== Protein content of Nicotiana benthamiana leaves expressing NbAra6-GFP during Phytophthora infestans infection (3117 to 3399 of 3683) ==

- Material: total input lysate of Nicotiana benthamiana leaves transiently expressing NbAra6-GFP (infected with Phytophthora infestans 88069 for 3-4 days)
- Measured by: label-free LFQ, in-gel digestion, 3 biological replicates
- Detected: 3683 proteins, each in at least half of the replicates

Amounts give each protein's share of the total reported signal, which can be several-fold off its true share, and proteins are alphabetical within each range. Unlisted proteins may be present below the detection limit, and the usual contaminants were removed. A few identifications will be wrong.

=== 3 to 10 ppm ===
- NbD000156.1 Partial, acyl carrier protein 2, mitochondrial-like (XP_019230917.1)
- NbD000719.1 V-type proton ATPase subunit d2-like (XP_019232887.1)
- NbD001341.1 inner membrane protein PPF-1, chloroplastic-like (XP_016506331.1)
- NbD001415.1 coatomer subunit beta-2-like (XP_018628416.1)
- NbD001515.1 brefeldin A-inhibited guanine nucleotide-exchange protein 5 (XP_019230739.1)
- NbD001905.1 uncharacterized protein LOC109236510 (XP_019258249.1)
- NbD002075.1 uncharacterized protein LOC109230867 (XP_019251875.1)
- NbD002242.1 acetylglutamate kinase, chloroplastic-like (XP_016482712.1)
- NbD002314.1 transmembrane protein 147 (XP_016515574.1)
- NbD002352.1 protein DOWNY MILDEW RESISTANCE 6 (XP_019245638.1)
- NbD002653.1 uncharacterized protein LOC104219443 (XP_009768436.1)
- NbD002739.1 probable ribose-5-phosphate isomerase 4, chloroplastic (XP_019259022.1)
- NbD002840.1 uncharacterized protein LOC107770827 (XP_016445644.1)
- NbD003085.1 Partial, dihydrolipoyllysine-residue succinyltransferase component of 2-oxoglutarate dehydrogenase complex 2, mitochondrial-like (XP_009766827.1)
- NbD003109.1 benzyl alcohol O-benzoyltransferase (XP_019232224.1)
- NbD003114.1 fatty acid hydroperoxide lyase, chloroplastic (XP_019239527.1)
- NbD003141.1 inositol 2-dehydrogenase-like (XP_016448910.1)
- NbD003284.1 probable protein disulfide-isomerase A6 (XP_016486857.1)
- NbD003313.1 uncharacterized protein LOC109206323 (XP_019224688.1)
- NbD003335.1 gamma carbonic anhydrase-like 2, mitochondrial (XP_009775425.1)
- NbD003528.1 L-arabinokinase-like (XP_016438507.1)
- NbD003658.1 serine--tRNA ligase (XP_019245453.1)
- NbD004199.1 actin-like (XP_016486007.1)
- NbD004233.1 uncharacterized protein LOC107820362 (XP_016502112.1)
- NbD004439.1 2-methoxy-6-polyprenyl-1,4-benzoquinol methylase, mitochondrial (XP_019224546.1)
- NbD004680.1 uncharacterized protein LOC104240476 (XP_009793623.1)
- NbD005164.1 DExH-box ATP-dependent RNA helicase DExH12-like (XP_009606072.1)
- NbD005359.1 stem-specific protein TSJT1-like (XP_016461062.1)
- NbD005521.1 expansin-like B1 (XP_009801873.1)
- NbD005634.1 uncharacterized protein LOC109212061 (XP_019231226.1)
- NbD006122.1 dolichyl-diphosphooligosaccharide--protein glycosyltransferase subunit 1A (XP_019263119.1)
- NbD006163.1 probable ADP-ribosylation factor GTPase-activating protein AGD6 (XP_016492865.1)
- NbD006488.1 aldehyde dehydrogenase family 3 member F1-like (XP_009768441.1)
- NbD007318.1 3-hydroxyisobutyryl-CoA hydrolase-like protein 1, mitochondrial isoform X1 (XP_016458176.1)
- NbD007849.1 branched-chain-amino-acid aminotransferase-like protein 1 (XP_019239297.1)
- NbD008226.1 uncharacterized protein At4g28440-like (XP_016506987.1)
- NbD008339.1 cell wall / vacuolar inhibitor of fructosidase 1-like (XP_016488319.1)
- NbD009093.1 palmitoyl-protein thioesterase 1-like isoform X1 (XP_019226154.1)
- NbD009286.1 probable methionine--tRNA ligase (XP_009779530.1)
- NbD009332.1 exocyst complex component SEC5A-like (XP_016465444.1)
- NbD009521.2 calcium-dependent protein kinase 5-like (XP_016516068.1)
- NbD009576.1 uncharacterized protein LOC109208118 (XP_019226703.1)
- NbD009677.1 V-type proton ATPase subunit a2-like (XP_019244694.1)
- NbD009844.1 uncharacterized protein LOC109225799 (XP_019246127.1)
- NbD010775.1 methylthioribose kinase (XP_009782521.1)
- NbD012131.1 putative PAP-specific phosphatase, mitochondrial isoform X1 (XP_016440083.1)
- NbD012249.1 probable 6-phosphogluconolactonase 4, chloroplastic (XP_016470878.1)
- NbD012410.1 ALY protein (CAG26903.1)
- NbD012457.1 probable ADP-ribosylation factor GTPase-activating protein AGD14 isoform X1 (XP_019229888.1)
- NbD013054.1 Partial, heat shock cognate protein 80 (XP_019249888.1)
- NbD013404.1 protein TIC 55, chloroplastic (XP_019261560.1)
- NbD013612.1 outer envelope protein 80, chloroplastic (XP_019255556.1)
- NbD014274.1
- NbD014565.1 trifunctional UDP-glucose 4,6-dehydratase/UDP-4-keto-6-deoxy-D-glucose 3,5-epimerase/UDP-4-keto-L-rhamnose-reductase RHM1-like (XP_016465921.1)
- NbD014748.1 arginine--tRNA ligase, cytoplasmic-like isoform X1 (XP_009776395.1)
- NbD015237.1 transcription elongation factor B polypeptide 1-like (XP_016512680.1)
- NbD015310.1 elongation factor 2 (XP_019254161.1)
- NbD015337.1 heat shock 70 kDa protein, mitochondrial (XP_009609345.1)
- NbD015467.1 RAN GTPase-activating protein 1-like (XP_016483569.1)
- NbD015511.1 staphylococcal nuclease domain-containing protein 1 isoform X2 (XP_009775778.1)
- NbD016177.1 putative transferase At1g60990, chloroplastic isoform X1 (XP_019243258.1)
- NbD016384.1 nuclear transcription factor Y subunit C-1-like (XP_019238470.1)
- NbD016678.1 GDSL esterase/lipase At5g62930 (XP_019247129.1)
- NbD016800.1 40S ribosomal protein S11-like (XP_016478446.1)
- NbD017157.1 uncharacterized protein LOC104220021 (XP_009769115.1)
- NbD017225.1 pleckstrin homology domain-containing protein 1-like (XP_019245311.1)
- NbD017227.1 eukaryotic translation initiation factor 3 subunit F-like (XP_016474705.1)
- NbD017236.1 calcium-transporting ATPase 2, plasma membrane-type-like (XP_009787048.1)
- NbD017773.1 pentatricopeptide repeat-containing protein At3g49240-like (XP_016437058.1)
- NbD017978.1 peroxisomal and mitochondrial division factor 2-like (XP_016465480.1)
- NbD018074.1 heterogeneous nuclear ribonucleoprotein R-like isoform X1 (XP_009761085.1)
- NbD018203.1 serpin-ZX (XP_009777179.1)
- NbD018821.1 carboxyl-terminal-processing peptidase 2, chloroplastic-like (XP_016436296.1)
- NbD019145.1 aconitate hydratase, cytoplasmic-like (XP_019227938.1)
- NbD019305.1 peptidyl-tRNA hydrolase ICT1, mitochondrial (XP_016511345.1)
- NbD019396.1 chaperone protein ClpD, chloroplastic-like isoform X1 (XP_016454511.1)
- NbD019569.1 uridine kinase-like protein 1, chloroplastic (XP_016502830.1)
- NbD019864.1 glucose-6-phosphate isomerase 1, chloroplastic (XP_019247939.1)
- NbD019953.1 protein transport protein Sec61 subunit beta (XP_019239600.1)
- NbD020078.1 pectin acetylesterase 12-like isoform X1 (XP_016508968.1)
- NbD020080.1 B-cell receptor-associated protein 31-like, partial (XP_009779153.1)
- NbD020136.1 uncharacterized protein LOC109206926 (XP_019225345.1)
- NbD020509.1 mitogen-activated protein kinase kinase 2-like (XP_016500383.1)
- NbD020540.1 probable ribosomal protein S11, mitochondrial (XP_019229142.1)
- NbD020620.1 exocyst complex component SEC8 (XP_019248725.1)
- NbD020626.1 serine carboxypeptidase-like (XP_019248753.1)
- NbD020660.1 UDP-glycosyltransferase 71E1-like (XP_016498099.1)
- NbD021005.1 L-ascorbate oxidase homolog (XP_019264061.1)
- NbD021098.1 probable dolichyl-diphosphooligosaccharide--protein glycosyltransferase subunit 3B (XP_016435700.1)
- NbD021405.1 probable aspartyl aminopeptidase (XP_019264480.1)
- NbD021432.1 cell division protein FtsZ homolog 2-2, chloroplastic-like (XP_016459062.1)
- NbD021520.1 serine carboxypeptidase-like 7 (XP_009764359.1)
- NbD021927.1 purple acid phosphatase 3-like (XP_016515406.1)
- NbD022331.1 acyl-coenzyme A oxidase 3, peroxisomal isoform X1 (XP_019227730.1)
- NbD022358.1 calcyclin-binding protein-like (XP_019267007.1)
- NbD023061.1 calcium-dependent protein kinase 1-like (XP_019243591.1)
- NbD023399.1 protein FATTY ACID EXPORT 1, chloroplastic-like (XP_019258674.1)
- NbD023417.1 peptide deformylase 1A, chloroplastic (XP_009769212.1)
- NbD023623.1 tubulin beta-2 chain (XP_019231885.1)
- NbD023747.1 proline iminopeptidase isoform X1 (XP_019243162.1)
- NbD023817.1 3-oxoacyl-[acyl-carrier-protein] reductase FabG-like (XP_016453799.1)
- NbD023938.1 uncharacterized protein LOC104246599 (XP_009800743.1)
- NbD023946.1 TIP41-like protein isoform X1 (XP_018624035.1)
- NbD024101.1 uncharacterized protein LOC104219958 (XP_009769030.1)
- NbD024418.1 cell division topological specificity factor homolog, chloroplastic (XP_019266470.1)
- NbD024559.1 stress response protein NST1-like (XP_016492331.1)
- NbD024821.1 protein BONZAI 1-like (XP_016502486.1)
- NbD025381.1 maf-like protein DDB_G0281937 isoform X5 (XP_016440653.1)
- NbD025832.1 uncharacterized protein LOC107770424 (XP_016445221.1)
- NbD026473.1 Partial, photosynthetic NDH subunit of subcomplex B 3, chloroplastic-like (XP_019235784.1)
- NbD026656.1 DCC family protein At1g52590, chloroplastic-like (XP_016447398.1)
- NbD027014.1 dihydrolipoyllysine-residue acetyltransferase component 2 of pyruvate dehydrogenase complex, mitochondrial-like (XP_009774567.1)
- NbD027331.1 aminopeptidase M1 (XP_009802370.1)
- NbD027659.1 3-hydroxyisobutyryl-CoA hydrolase-like protein 3, mitochondrial isoform X2 (XP_019227671.1)
- NbD027804.1 uncharacterized protein LOC109227094 (XP_019247652.1)
- NbD027965.1 protein phosphatase 2C 57 isoform X1 (XP_019251969.1)
- NbD028055.1 tyramine N-feruloyltransferase 4/11-like (XP_019241076.1)
- NbD028339.1 acylamino-acid-releasing enzyme-like isoform X1 (XP_016458874.1)
- NbD028374.1 protein OSB2, chloroplastic-like (XP_016455945.1)
- NbD028505.1 probable alpha,alpha-trehalose-phosphate synthase
- NbD028517.1 sorting nexin 2B-like (XP_019234102.1)
- NbD028653.1 50S ribosomal protein L20-like (XP_016487793.1)
- NbD028693.1 uncharacterized protein LOC109242020 (XP_019264391.1)
- NbD028969.1 optic atrophy 3 protein homolog (XP_016444276.1)
- NbD029665.1 apolipoprotein A-I-like (XP_019227464.1)
- NbD029668.1 kiwellin-like (XP_016456932.1)
- NbD029676.1 serine/threonine-protein phosphatase PP2A-5 catalytic subunit isoform X1 (XP_019263138.1)
- NbD029920.1 histidinol dehydrogenase, chloroplastic isoform X1 (XP_018627282.1)
- NbD030005.1 secoisolariciresinol dehydrogenase-like (XP_019245258.1)
- NbD030018.1 S-adenosylmethionine synthase 3 (XP_019250722.1)
- NbD030092.1 maf-like protein DDB_G0281937 isoform X1 (XP_019264433.1)
- NbD030613.1 heterotrimeric G protein beta 2 subunit (ACR77529.1)
- NbD030712.1 ferredoxin-thioredoxin reductase catalytic chain, chloroplastic (XP_019227263.1)
- NbD030796.1 serine-threonine kinase receptor-associated protein-like (XP_019244902.1)
- NbD031170.1 triphosphate tunel metalloenzyme 3-like isoform X2 (XP_016493872.1)
- NbD031437.1 3-deoxy-manno-octulosonate cytidylyltransferase, mitochondrial-like (XP_016498762.1)
- NbD031807.1 secretory carrier-associated membrane protein 2-like (XP_009776222.1)
- NbD031918.1 Partial, NADP-dependent malic enzyme, chloroplastic-like (XP_016483795.1)
- NbD031933.1 mitochondrial import receptor subunit TOM20 (XP_016439571.1)
- NbD032037.1 bifunctional L-3-cyanoalanine synthase/cysteine synthase 1, mitochondrial (XP_019252196.1)
- NbD032109.1 PRA1 family protein A1-like (XP_016465006.1)
- NbD032574.1 multifunctional methyltransferase subunit TRM112-like protein At1g22270 (XP_019263834.1)
- NbD032632.1 6.7 kDa chloroplast outer envelope membrane protein-like (XP_009789902.1)
- NbD032680.1 serine/threonine-protein phosphatase BSL1 (XP_019225563.1)
- NbD032742.1 acyl-coenzyme A oxidase 4, peroxisomal isoform X1 (XP_016436777.1)
- NbD033486.1 peroxisome biogenesis protein 7 (XP_019249895.1)
- NbD033689.1 ABC transporter B family member 28-like isoform X1 (XP_016445642.1)
- NbD033770.1 folylpolyglutamate synthase-like isoform X1 (XP_016455273.1)
- NbD033956.1 lipid phosphate phosphatase 2-like (XP_016494508.1)
- NbD034166.1 chaperone protein dnaJ 10-like (XP_009802822.1)
- NbD034301.1 acetolactate synthase small subunit 1, chloroplastic (XP_019261499.1)
- NbD034689.1 N-alpha-acetyltransferase 15, NatA auxiliary subunit-like (XP_016479862.1)
- NbD034757.1 Partial, uncharacterized protein LOC109231605 (XP_019252801.1)
- NbD034839.1 internal alternative NAD(P)H-ubiquinone oxidoreductase A1, mitochondrial isoform X1 (XP_016465061.1)
- NbD035180.1 SUN domain-containing protein 3-like (XP_009801788.1)
- NbD035312.1 exocyst complex component SEC10 (XP_009625553.1)
- NbD035911.1 triphosphate tunel metalloenzyme 3-like (XP_009600184.1)
- NbD036241.1 peroxisomal nicotinamide adenine dinucleotide carrier-like (XP_019261527.1)
- NbD037053.1 uncharacterized protein LOC104102573 isoform X1 (XP_018628473.1)
- NbD037350.1 V-type proton ATPase subunit E-like (XP_019257270.1)
- NbD037486.1 proteasome subunit alpha type-3 (XP_019254442.1)
- NbD037503.1 3-ketoacyl-CoA synthase 3-like (XP_016508721.1)
- NbD037826.1 AP-2 complex subunit mu-like (XP_019231901.1)
- NbD038045.1 universal stress protein A-like protein (XP_016513514.1)
- NbD038219.1 probable strigolactone esterase DAD2 (XP_016497697.1)
- NbD038994.1 uncharacterized protein LOC107832199 (XP_016515498.1)
- NbD039048.1 tankyrase-like (XP_016443225.1)
- NbD039434.1 peptide methionine sulfoxide reductase B5-like isoform X2 (XP_016454890.1)
- NbD039743.1 ABC transporter D family member 2, chloroplastic isoform X1 (XP_019247673.1)
- NbD039929.1 probable calcium-binding protein CML13 (XP_019245097.1)
- NbD040020.1 ribonuclease TUDOR 1-like (XP_019263136.1)
- NbD040076.1 uncharacterized protein LOC107774955 (XP_016450109.1)
- NbD040120.1 GTP cyclohydrolase II/3,4-dihydroxy-2-butanone 4-phosphate synthase (BAJ09646.1)
- NbD040310.1 uncharacterized protein LOC109229195 (XP_019250086.1)
- NbD040798.1 cytochrome b5-like (XP_016505311.1)
- NbD041112.1 mitotic checkpoint protein BUB3.1 isoform X1 (XP_019251821.1)
- NbD041121.1 uncharacterized protein LOC104228188 (XP_009778902.1)
- NbD041494.1 uncharacterized aarF domain-containing protein kinase At4g31390, chloroplastic-like (XP_016469412.1)
- NbD041590.1 proteasome subunit beta type-1 (XP_019258989.1)
- NbD042739.1 outer envelope protein 64, chloroplastic (XP_019224520.1)
- NbD043691.1 sorting nexin 1 (XP_009764236.1)
- NbD043790.1 acetyl-coenzyme A carboxylase carboxyl transferase subunit alpha, chloroplastic (XP_009762279.1)
- NbD044079.1 protein disulfide isomerase-like 1-4 (XP_019255435.1)
- NbD044558.1 peroxidase 63-like (XP_016440067.1)
- NbD044710.1 ubiquitin carboxyl-terminal hydrolase 12-like (XP_009795287.1)
- NbD045430.1 carotenoid 9,10(9,10)-cleavage dioxygenase-like isoform X1 (XP_019246433.1)
- NbD045539.1 peptide deformylase 1B, chloroplastic (XP_016440535.1)
- NbD045764.1 ras-related protein RABA1d (XP_019237726.1)
- NbD046087.1 uncharacterized protein LOC109231348 (XP_019252528.1)
- NbD046127.1 protein TRIGALACTOSYLDIACYLGLYCEROL 4, chloroplastic (XP_019245132.1)
- NbD046279.1 phospholipase A-2-activating protein (XP_019251249.1)
- NbD046280.1 tyrosine--tRNA ligase 1, cytoplasmic (XP_019251190.1)
- NbD046385.1 flavonol synthase/flavanone 3-hydroxylase-like (XP_019223501.1)
- NbD046473.1 ubiquitin thioesterase OTU1-like (XP_016511246.1)
- NbD046975.1 metal transporter Nramp3-like (XP_019228309.1)
- NbD047264.1 nudix hydrolase 20, chloroplastic-like (XP_009792955.1)
- NbD047396.1 protein translation factor SUI1 homolog (XP_019229311.1)
- NbD047540.1 subtilisin-like protease SBT1.2 (XP_019239947.1)
- NbD047628.1 OTU domain-containing protein 6B-like (XP_019228124.1)
- NbD047837.1 bifunctional epoxide hydrolase 2-like (XP_009771842.1)
- NbD048348.1 putative H/ACA ribonucleoprotein complex subunit 1-like protein 1 (XP_019266943.1)
- NbD048459.1 protein C2-DOMAIN ABA-RELATED 7-like (XP_016441334.1)
- NbD048816.1 peptidyl-tRNA hydrolase 2, mitochondrial isoform X1 (XP_019246736.1)
- NbD048851.1 catalase isozyme 3-like (XP_019225546.1)
- NbD048995.1 UDP-glucuronic acid decarboxylase 2-like (XP_016440660.1)
- NbD049132.1 FGGY carbohydrate kinase domain-containing protein-like (XP_016489398.1)
- NbD049423.1 geranylgeranyl pyrophosphate synthase, chloroplastic-like (XP_016442098.1)
- NbD049559.1 elicitor-responsive protein 1-like isoform X1 (XP_016444780.1)
- NbD049626.1 uncharacterized protein LOC104119501 (XP_009629317.1)
- NbD049748.1 phospholipase D delta-like isoform X1 (XP_009788032.1)
- NbD050148.1 anthocyanin 5-aromatic acyltransferase-like (XP_016478476.1)
- NbD050181.1 caffeoylshikimate esterase-like (XP_019241751.1)
- NbD050525.1 probable cinnamyl alcohol dehydrogenase 1 (XP_009778633.1)
- NbD050608.1 ATP synthase subunit gamma, mitochondrial-like (XP_019243730.1)
- NbD051254.1 cysteine--tRNA ligase 2, cytoplasmic (XP_019256724.1)
- NbD051664.1 adenylate kinase 4-like (XP_019264479.1)
- NbD051774.1 Partial, alcohol dehydrogenase class-3-like (XP_016452957.1)
- NbD051841.1 Partial, AT-hook motif nuclear-localized protein 14-like (XP_016512844.1)
- NbD052067.1 Partial, pyruvate kinase isozyme A, chloroplastic (XP_009795971.1)
- NbD052469.1 thioredoxin H2-like (XP_016508831.1)
- NbD052518.1 uncharacterized oxidoreductase At1g06690, chloroplastic (XP_009757611.1)
- NbD052610.1 pre-mRNA-processing factor 19 homolog 1-like (XP_019260799.1)
- NbD053022.1 4-hydroxy-3-methylbut-2-enyl diphosphate reductase, chloroplastic-like (XP_016433767.1)
- NbD053078.1 plasminogen activator inhibitor 1 RNA-binding protein-like isoform X1 (XP_016470957.1)
- NbD053252.1 enhancer of mRNA-decapping protein 4-like isoform X2 (XP_009780407.1)
- NbE03053394.1 caffeic acid 3-O-methyltransferase-like (XP_019236237.1)
- NbE03053946.1 40S ribosomal protein SA-like (XP_019254241.1)
- NbE03054344.1 proteasome subunit beta type-3-A-like isoform X4 (XP_016479605.1)
- NbE03054480.1 elongation factor 1-gamma 2-like isoform X2 (XP_016509962.1)
- NbE03056145.1 spermidine coumaroyl-CoA acyltransferase (XP_009619891.1)
- NbE03056264.1 ABC transporter G family member 7-like isoform X2 (XP_016484987.1)
- NbE03056897.1 DNA-binding protein SMUBP-2 (XP_009771939.1)
- NbE03057557.1 glucose-6-phosphate/phosphate translocator 1, chloroplastic-like (XP_009601121.1)
- NbE03057687.1 soluble inorganic pyrophosphatase-like isoform X1 (XP_009762510.1)
- NbE03058118.1 dihydroxy-acid dehydratase, chloroplastic (XP_019249905.1)
- NbE03058297.1 flowering locus K homology domain-like (XP_016462448.1)
- NbE03058562.1 uncharacterized protein LOC107792985 (XP_016470740.1)
- NbE03058713.1 serine/arginine-rich splicing factor SR45a-like (XP_018632675.1)
- NbE03059100.1 inositol monophosphatase 3 (XP_019225496.1)
- NbE03059877.1 probable glutathione S-transferase parC (XP_016515112.1)
- NbE03059886.1 uncharacterized protein LOC104218643 (XP_009767485.1)
- NbE03060360.1 HSP-interacting protein (XP_019224599.1)
- NbE03060400.1 prolyl endopeptidase-like (XP_019233729.1)
- NbE03060492.1 glutamate--tRNA ligase, cytoplasmic (XP_019225993.1)
- NbE03061019.1 probable calcium-binding protein CML49 (XP_016508614.1)
- NbE03061056.1 signal recognition particle subunit SRP72-like (XP_019233355.1)
- NbE03061612.1 ferredoxin--NADP reductase, root-type isozyme, chloroplastic-like (XP_016476660.1)
- NbE03061657.1 protein ASPARTIC PROTEASE IN GUARD CELL 1-like (XP_009762361.1)
- NbE03062050.1 alternative NAD(P)H-ubiquinone oxidoreductase C1, chloroplastic/mitochondrial-like (XP_016474703.1)
- NbE03062139.1 glycine-rich RNA-binding protein-like isoform X2 (XP_018631356.1)
- NbE03062375.1 histone H2B-like (XP_016513043.1)
- NbE05063406.1 DEAD-box ATP-dependent RNA helicase 31-like (XP_019228186.1)
- NbE05063860.1 endo-1,3/1,4-beta-D-glucanase-like isoform X2 (XP_016436732.1)
- NbE05063886.1 patellin-3-like (XP_019238391.1)
- NbE05064114.1 uncharacterized protein LOC104221137 (XP_009770430.1)
- NbE05064260.1 xanthine dehydrogenase 1-like isoform X1 (XP_016435976.1)
- NbE05064543.1 Partial, uncharacterized protein LOC109235942 (XP_019257731.1)
- NbE05064793.1 glutathione synthetase, chloroplastic isoform X1 (XP_019241217.1)
- NbE05065514.1 uncharacterized protein LOC104088298 isoform X2 (XP_018623650.1)
- NbE05065616.1 alpha-N-acetylglucosaminidase (XP_019258366.1)
- NbE05065644.1 uncharacterized protein LOC109237124 (XP_019258932.1)
- NbE05065795.1 WD repeat-containing protein VIP3-like (XP_019230213.1)
- NbE05066073.1 ATP-dependent 6-phosphofructokinase 4, chloroplastic-like (XP_016491252.1)
- NbE05067120.1 AP-1 complex subunit gamma-2-like isoform X1 (XP_016491052.1)
- NbE05067378.1 triose phosphate/phosphate translocator, non-green plastid, chloroplastic-like (XP_019235362.1)
- NbE05068316.1 dihydrolipoyllysine-residue acetyltransferase component 5 of pyruvate dehydrogenase complex, chloroplastic (XP_009792010.1)
- NbE05068854.1 RNA polymerase beta subunit (plastid) (NP_054487.1)
- NbE44069340.1 uncharacterized protein LOC107764684 isoform X1 (XP_016438772.1)
- NbE44069645.1 NPL4-like protein 1 (XP_016443158.1)
- NbE44069709.1 phosphoglycerate mutase-like protein 1 isoform X2 (XP_019238652.1)
- NbE44070068.1 syntaxin-121-like (XP_016508498.1)
- NbE44070076.1 thiol-disulfide oxidoreductase LTO1 (XP_019233731.1)
- NbE44070137.1 L-ascorbate oxidase (XP_009762622.1)
- NbE44070905.1 glutathione reductase, chloroplastic-like isoform X1 (XP_016452597.1)
- NbE44071249.1 protein fluG (XP_009774004.1)
- NbE44071261.1 mitogen-activated protein kinase kinase 5-like (XP_016445831.1)
- NbE44071409.1 cell division protein FtsZ homolog 2-2, chloroplastic-like (XP_019238887.1)
- NbE44071823.1 uncharacterized protein LOC107825734 isoform X1 (XP_016508127.1)
- NbE44072211.1 uncharacterized protein LOC107825955 (XP_016508374.1)
- NbE44072860.1 phospholipase D alpha 1 (XP_019229753.1)
- NbE44072994.1 clathrin heavy chain 1-like isoform X1 (XP_009783811.1)
- NbE44073969.1 CAAX prenyl protease 1 homolog (XP_016432255.1)
- NbE44074086.1 UDP-glucose:glycoprotein glucosyltransferase isoform X1 (XP_009780014.1)